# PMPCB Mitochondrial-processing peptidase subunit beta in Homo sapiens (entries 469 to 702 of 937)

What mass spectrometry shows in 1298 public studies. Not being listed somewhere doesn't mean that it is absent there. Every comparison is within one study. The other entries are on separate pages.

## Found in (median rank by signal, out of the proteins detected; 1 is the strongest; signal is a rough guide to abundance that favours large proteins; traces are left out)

* medulloblastoma tumor — no. 2100 of 8300 (1 study)
* intrahepatic cholangiocarcinoma cell lines — no. 1200 of 2700 (1 study)
* bone marrow stromal stem cells — no. 1400 of 3700 (1 study)
* ovarian tumor — no. 1900 of 7300 (3 studies, 1200 to 2000)
* peripheral blood mononuclear cells — no. 1800 of 6100 (4 studies, 610 to 2500)
* left atrial appendage — no. 1100 of 2200 (1 study)
* SK-N-BE(2) cells (Homo sapiens with Human alphaherpesvirus 3) — no. 1700 of 5600 (1 study)
* SK-N-SH cells (Homo sapiens with Severe acute respiratory syndrome coronavirus 2) — no. 1600 of 4600 (1 study)
* colon — no. 1500 of 4400 (6 studies, 1200 to 2200)
* medulloblastoma — no. 2000 of 7700 (2 studies)
* entorhinal cortex — no. 1600 of 4800 (1 study)
* RT-112 cells — no. 1200 of 2600 (2 studies, 850 to 1500)
* A549 cells (Homo sapiens with Human adenovirus C serotype 5) — no. 1700 of 5600 (1 study)
* Huh-7 Lunet cells — no. 1200 of 2700 (1 study)
* cerebral cortex — no. 1700 of 5500 (5 studies, 470 to 2300)
* Panc 10.05 cells — no. 1700 of 5500 (1 study)
* urothelial cells — no. 2000 of 7500 (1 study)
* pluripotent stem cell-derived neurons — no. 1500 of 4100 (1 study)
* N/TERT keratinocytes — no. 1600 of 4700 (1 study)
* HFF cells infected with parasites (Toxoplasma gondii with Homo sapiens) — no. 1500 of 4000 (1 study)
* HFFF-TERT fibroblasts (Homo sapiens with Human betaherpesvirus 5) — no. 1900 of 7000 (2 studies, 1700 to 2200)
* OE19 cells — no. 1300 of 3200 (1 study)
* colorectal tumor — no. 1500 of 4000 (5 studies, 1000 to 3500)
* alveolar type 2 epithelial cells — no. 1200 of 2600 (1 study)
* honeycomb cyst airway — no. 1400 of 3500 (1 study)
* aortic endothelial cells — no. 1800 of 6100 (2 studies, 1400 to 2300)
* foreskin fibroblasts — no. 1700 of 5100 (2 studies)
* brown adipocytes — no. 1300 of 3100 (1 study)
* giant cell tumor of bone cells — no. 2000 of 7000 (1 study)
* SUP-T1 cells — no. 1300 of 3100 (1 study)
* dermal microvascular endothelial cells — no. 1900 of 6700 (2 studies, 1800 to 2000)
* iPSC-derived midbrain progenitor cells — no. 1900 of 6700 (1 study)
* right atrial appendage — no. 1500 of 3900 (1 study)
* skeletal muscle myotubes — no. 1400 of 3400 (2 studies, 1200 to 1600)
* oocytes — no. 1000 of 1900 (1 study)
* P12-ICHIKAWA cells — no. 1400 of 3300 (1 study)
* PC-3 and PC-3M cells — no. 1200 of 2600 (1 study)
* THP-1 cells (Homo sapiens with Mycobacterium marinum) — no. 1300 of 3100 (1 study)
* germinal vesicle oocytes — no. 1900 of 6000 (1 study)
* H4 cells — no. 1700 of 5100 (1 study)
* CaOV3 cells — no. 1700 of 5000 (1 study)
* Ewing sarcoma cells — no. 2100 of 7300 (1 study)
* HCCLM3 cells — no. 1800 of 5800 (1 study)
* Caki-1 cells — no. 1300 of 2800 (2 studies, 960 to 1600)
* bronchial epithelial cells — no. 1600 of 4600 (2 studies, 1100 to 2200)
* JSQ-3 cells — no. 1400 of 3300 (1 study)
* myotubes — no. 1500 of 3700 (2 studies, 970 to 2000)
* HFF-1 cells — no. 1700 of 4700 (4 studies, 1500 to 1900)
* HaCaT cells (Homo sapiens with Human alphaherpesvirus 1) — no. 1800 of 5800 (1 study)
* cortical organoids — no. 1700 of 4900 (4 studies, 1400 to 2000)
* bone marrow mesenchymal stem cells — no. 1500 of 4000 (3 studies, 1200 to 2200)
* lung endothelial cells — no. 2300 of 8500 (1 study)
* ERα-CALUX cells — no. 1700 of 4700 (1 study)
* thyroid — no. 1100 of 2200 (1 study)
* blood outgrowth endothelial cells — no. 2200 of 8300 (1 study)
* double-positive cells — no. 1900 of 5800 (1 study)
* brain endothelial cells — no. 2300 of 8500 (1 study)
* pancreatic islets — no. 1900 of 5800 (2 studies, 1600 to 2200)
* LPS141 cells — no. 2000 of 6600 (1 study)
* SK-BR-3 cells — no. 1900 of 5600 (3 studies, 1200 to 3200)
* 2-cell embryo — no. 1900 of 6100 (1 study)
* patient-derived glioblastoma cells — no. 1600 of 4100 (1 study)
* MOLT-16 cells — no. 1500 of 3400 (1 study)
* A549-ACE2 cells (Homo sapiens with Severe acute respiratory syndrome coronavirus 2) — no. 1900 of 5700 (3 studies, 1200 to 2900)
* iPSC-derived macrophages — no. 1700 of 4500 (4 studies, 1000 to 2100)
* A549 cells (Homo sapiens with Influenza B virus) — no. 1800 of 5300 (1 study)
* NUGC-4 cells — no. 1200 of 2300 (1 study)
* kidney endothelial cells — no. 2300 of 8500 (1 study)
* dermal lymphatic endothelial cells — no. 1700 of 4600 (1 study)
* KARPAS-45 cells — no. 1500 of 3400 (1 study)
* skin fibroblasts — no. 1600 of 4100 (9 studies, middle half 1500 to 2000)
* cardiac endothelial cells — no. 2300 of 8400 (1 study)
* pancreatic ductal adenocarcinoma cells — no. 960 of 1400 (1 study)
* hESC-derived organoids — no. 2200 of 7200 (1 study)
* HFFF-TERT fibroblasts (Homo sapiens with Vaccinia virus) — no. 2100 of 6900 (2 studies, 1500 to 2800)
* lung — no. 1800 of 5300 (6 studies, 1200 to 3300)
* ascending colon — no. 1200 of 2300 (1 study)
* HGEK-16 gingival keratinocytes (Homo sapiens with Aggregatibacter actinomycetemcomitans) — no. 1500 of 3300 (1 study)
* ACHN cells — no. 1500 of 3400 (1 study)
* bone marrow mesenchymal stromal cells — no. 1800 of 4800 (2 studies, 1300 to 2300)
* pancreatic tumor — no. 2300 of 8200 (2 studies, 2200 to 2500)
* hippocampal graft (Homo sapiens with Mus musculus) — no. 2200 of 7600 (1 study)
* HPAF-II cells — no. 1600 of 3800 (2 studies, 1500 to 1600)
* HPB-ALL cells — no. 1500 of 3200 (1 study)
* Tig120 fibroblasts — no. 1500 of 3500 (1 study)
* ARPE-19 cells — no. 2100 of 6600 (2 studies, 2000 to 2200)
* liver endothelial cells — no. 2400 of 8400 (1 study)
* neurons — no. 2000 of 5800 (1 study)
* PEER cells — no. 1500 of 3400 (1 study)
* rectal cancer — no. 1600 of 4000 (1 study)
* NBL-S cells — no. 1600 of 3900 (1 study)
* HFFF-TERT fibroblasts — no. 2200 of 6900 (2 studies, 1500 to 2800)
* WI-38 cells — no. 1300 of 2500 (1 study)
* NCI-H1650 cells — no. 1500 of 3300 (1 study)
* SNU-387 cells — no. 2100 of 6300 (2 studies)
* SUIT-2 cells — no. 1200 of 2300 (2 studies, 1200 to 1300)
* macrophages — no. 1600 of 3600 (2 studies, 1100 to 2100)
* neural stem cell spheroids — no. 1300 of 2600 (1 study)
* hTERT-BJ-5ta fibroblasts — no. 1300 of 2300 (1 study)
* colon mucosa — no. 1600 of 3700 (4 studies, 1500 to 2000)
* 786-O cells — no. 1200 of 2200 (1 study)
* MDA-MB-415 cells — no. 1700 of 4000 (1 study)
* HPDE cells — no. 1300 of 2500 (1 study)
* glioma stem cells — no. 2200 of 7000 (3 studies, 1200 to 2600)
* iPSC-derived cardiomyocyte differentiation culture — no. 1700 of 4400 (1 study)
* Huh7 cells (Homo sapiens with Zika virus) — no. 1100 of 1800 (1 study)
* parietal cortex — no. 1600 of 3700 (1 study)
* thymus — no. 1500 of 3100 (1 study)
* OMM2.5 cells — no. 1500 of 3400 (1 study)
* MDA-MB-231 cells — no. 1800 of 4700 (34 studies, middle half 1600 to 2300)
* hepatic progenitor cells — no. 1500 of 3400 (1 study)
* soleus muscle — no. 1800 of 4700 (2 studies, 1200 to 2400)
* HGEK-16 gingival keratinocytes (Homo sapiens with Aggregatibacter aphrophilus) — no. 1500 of 3300 (1 study)
* A1847 cells — no. 1800 of 4400 (1 study)
* lung tumor — no. 1800 of 4700 (5 studies, 1500 to 3000)
* CD8+ T cell clones — no. 1400 of 2800 (1 study)
* BT40 cells — no. 1800 of 4600 (1 study)
* HCA2 fibroblasts — no. 1200 of 2000 (1 study)
* Patu-T cells — no. 1400 of 2800 (1 study)
* perirhinal cortex — no. 1900 of 4900 (1 study)
* PeTa cells — no. 1600 of 3700 (1 study)
* RD cells (Homo sapiens with Enterovirus A71) — no. 1400 of 2600 (1 study)
* A549 cells (Homo sapiens with Severe acute respiratory syndrome coronavirus 2) — no. 1700 of 4100 (4 studies, 1400 to 2200)
* epithelial cells — no. 1400 of 2900 (1 study)
* HSB-2 cells — no. 1500 of 3300 (1 study)
* BPH1 cells — no. 1100 of 1600 (1 study)
* mature monocyte-derived dendritic cells — no. 1700 of 3800 (1 study)
* frontal cortex — no. 1700 of 3900 (4 studies, 640 to 2500)
* NCI-H2030 cells — no. 2000 of 5600 (2 studies, 1500 to 2600)
* telencephalic organoids — no. 2100 of 5900 (1 study)
* Ishikawa cells — no. 2000 of 5400 (2 studies, 1700 to 2300)
* EGI-1 cells — no. 2100 of 5800 (1 study)
* KGN cells — no. 1700 of 4100 (3 studies, 1600 to 1900)
* skeletal muscle fibers — no. 1400 of 2400 (3 studies, 1100 to 1500)
* SeAx cells — no. 1600 of 3500 (1 study)
* RCC4 cells — no. 2200 of 6300 (1 study)
* mature monocyte-derived dendritic cells (Homo sapiens with human herpesvirus 2) — no. 1700 of 3800 (1 study)
* meibomian gland carcinoma cells — no. 1700 of 3800 (1 study)
* HPAC cells — no. 1800 of 4300 (2 studies, 1500 to 2100)
* bronchial epithelial cells (Homo sapiens with Severe acute respiratory syndrome-related coronavirus) — no. 2000 of 5400 (1 study)
* MKN45 cells — no. 1400 of 2400 (1 study)
* iPSC-derived endothelial cells — no. 2300 of 6700 (1 study)
* placenta — no. 1300 of 2100 (2 studies, 840 to 1700)
* HepaRG cells — no. 1300 of 2200 (3 studies, 1200 to 1500)
* skin-derived mast cells — no. 1800 of 4100 (1 study)
* endothelial colony forming cells — no. 2500 of 8300 (1 study)
* osteoblasts — no. 2300 of 7100 (1 study)
* CD8+ T cells — no. 1500 of 2800 (2 studies, 1300 to 1700)
* LOUCY cells — no. 1700 of 3600 (1 study)
* BeWo b30 cells — no. 1800 of 4000 (1 study)
* 2102Ep cells — no. 1600 of 3200 (1 study)
* stem cell-derived cardiomyocyte aggregates — no. 1800 of 4000 (1 study)
* brain organoids (Homo sapiens with Oropouche virus) — no. 2000 of 5200 (1 study)
* HGEK-16 gingival keratinocytes (Homo sapiens with Aggregatibacter aphrophilus with Aggregatibacter actinomycetemcomitans) — no. 1600 of 3300 (1 study)
* trophectoderm stem cells — no. 1500 of 3000 (1 study)
* HGEK-16 gingival keratinocytes — no. 1600 of 3100 (1 study)
* iPSC-derived cardioids — no. 1900 of 4600 (1 study)
* fibroblasts (Homo sapiens with Murine respirovirus) — no. 2500 of 7300 (1 study)
* SU-DIPGXIII cells — no. 1500 of 2600 (1 study)
* Caki-2 cells — no. 1600 of 3300 (1 study)
* bronchial epithelial cells (Homo sapiens with Severe acute respiratory syndrome coronavirus 2) — no. 2100 of 5400 (1 study)
* HK-2 cells (Homo sapiens with Severe acute respiratory syndrome coronavirus 2) — no. 1900 of 4300 (1 study)
* podocytes — no. 1600 of 2900 (1 study)
* sperm — no. 2000 of 5000 (5 studies, 1100 to 2600)
* skeletal muscle — no. 1600 of 3100 (8 studies, middle half 1500 to 1900)
* diffuse intrinsic pontine glioma cells — no. 1700 of 3300 (1 study)
* HCT-15 cells — no. 2200 of 5900 (2 studies, 1400 to 3000)
* HLE-B3 cells — no. 2000 of 4600 (1 study)
* NUGC cells — no. 1400 of 2200 (1 study)
* temporal cortex — no. 2000 of 4800 (2 studies, 1800 to 2200)
* memory T cells — no. 2200 of 5500 (1 study)
* monocyte-derived mature dendritic cells (Homo sapiens with Human alphaherpesvirus 2) — no. 1800 of 3900 (1 study)
* endometrium — no. 1800 of 4000 (1 study)
* CD4+CCR6+ T cells — no. 2100 of 5000 (1 study)
* intracellular in epithelial cells (Pseudomonas aeruginosa with Homo sapiens) — no. 1900 of 4200 (1 study)
* monocyte-derived mature dendritic cells (Homo sapiens with Human alphaherpesvirus 1) — no. 1800 of 3900 (1 study)
* RPE1 cells — no. 1600 of 3000 (5 studies, 440 to 2100)
* small airway — no. 1500 of 2600 (1 study)
* medulla oblongata — no. 1600 of 2900 (1 study)
* Capan-2 cells — no. 1500 of 2400 (3 studies, 1400 to 1500)
* LNCaP AI cells — no. 2400 of 6700 (1 study)
* monocyte-derived macrophages — no. 2000 of 4300 (9 studies, middle half 1200 to 2200)
* SK-OV-3 cells — no. 2000 of 4400 (4 studies, 1600 to 2200)
* 143B cells — no. 2000 of 4500 (1 study)
* kidney organoids — no. 2000 of 4200 (1 study)
* naive T cells — no. 2200 of 5400 (1 study)
* CHME3 cells — no. 1900 of 3800 (1 study)
* synovial fibroblasts — no. 2400 of 6000 (1 study)
* dental pulp stem cells — no. 2000 of 4400 (1 study)
* OCI cells — no. 1600 of 2900 (1 study)
* H226 cells — no. 1700 of 3100 (1 study)
* dentate gyrus — no. 2200 of 4900 (1 study)
* glioblastoma tumor — no. 1700 of 3100 (1 study)
* monocyte-derived mature dendritic cells — no. 1900 of 3900 (1 study)
* luminal progenitor cells — no. 2400 of 5800 (1 study)
* hippocampus — no. 2000 of 4200 (3 studies, 1700 to 2400)
* fibroblastic foci — no. 1600 of 2700 (1 study)
* intestine — no. 1600 of 2600 (1 study)
* exocrine pancreas — no. 2400 of 5800 (2 studies, 1900 to 2900)
* 3D bone model — no. 1800 of 3300 (1 study)
* adrenal medulla — no. 1600 of 2400 (1 study)
* NCI-H1568 cells — no. 2700 of 7200 (1 study)
* regulatory T cells — no. 1800 of 3100 (1 study)
* skull — no. 2300 of 5100 (1 study)
* activated CD4+ T cells — no. 1900 of 3400 (1 study)
* HFF-1 cells (Homo sapiens with Monkeypox virus) — no. 1800 of 3000 (1 study)
* RPTEC/TERT1 cells — no. 1900 of 3300 (2 studies, 1700 to 2000)
* head and neck squamous cell carcinoma tumor — no. 3100 of 9200 (1 study)
* H1688 cells — no. 1500 of 2200 (1 study)
* brainstem — no. 2100 of 4000 (1 study)
* H1944 cells — no. 1700 of 2700 (1 study)
* low-grade serous ovarian cancer cells — no. 1900 of 3400 (1 study)
* cerebellum — no. 2000 of 3700 (4 studies, 960 to 2400)
* iPSC-derived astrocytes (Homo sapiens with JC polyomavirus) — no. 2900 of 7600 (1 study)
* skin mast cells — no. 1800 of 2900 (1 study)
* myoblasts — no. 1700 of 2700 (2 studies, 1400 to 2100)
* placental villi — no. 1900 of 3200 (1 study)
* articular chondrocytes — no. 2900 of 7200 (1 study)
* adipose tissue mast cells — no. 1800 of 3000 (1 study)
* paraganglioma — no. 2000 of 3500 (1 study)
* cardiac fibroblasts — no. 1900 of 3200 (2 studies, 1300 to 2500)
* cultured adipocytes — no. 2600 of 6000 (1 study)
* placental villi (Homo sapiens with Zika virus) — no. 1900 of 3200 (1 study)
* pancreatic β-like cell spheroids — no. 1600 of 2400 (1 study)
* intestinal organoid monolayers (Homo sapiens with microbial community) — no. 2700 of 6300 (1 study)
* subcutaneous adipose tissue — no. 2400 of 4800 (2 studies, 2000 to 2700)
* monocytes (Homo sapiens with Zika virus) — no. 1800 of 2800 (1 study)
* Flp-In T-REx 293 cells — no. 3100 of 8300 (1 study)
* bronchoalveolar lavage fluid — no. 2300 of 4600 (1 study)
* CA1 region of hippocampus — no. 2500 of 5300 (1 study)
* conventional CD4+ T cells — no. 1900 of 3000 (1 study)
* adipose-derived stem cells — no. 1900 of 3100 (1 study)
* olfactory neuroepithelial cells — no. 1900 of 2900 (1 study)
* SGBS preadipocytes — no. 1800 of 2600 (1 study)